# FGF9 (Fibroblast growth factor 9) in Homo sapiens

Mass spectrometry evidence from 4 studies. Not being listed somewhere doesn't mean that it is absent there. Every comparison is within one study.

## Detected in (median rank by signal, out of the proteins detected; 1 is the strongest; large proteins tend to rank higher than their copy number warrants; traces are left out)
- testis [no. 880 of 2000 (1 study)]

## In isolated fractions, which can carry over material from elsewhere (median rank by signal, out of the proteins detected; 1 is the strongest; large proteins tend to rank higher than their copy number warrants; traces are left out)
- colorectal cancer organoids, culture medium [no. 640 of 3700 (1 study)]

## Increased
- CKD stage 5 vs healthy controls — urine of adult people — 30x (n=6)
- CKD stage 5 vs CKD stage 1 — urine of adult people — 3.2x (n=9)
- pulmonary tuberculosis vs lung cancer — urine of adult people — 4x (n=15)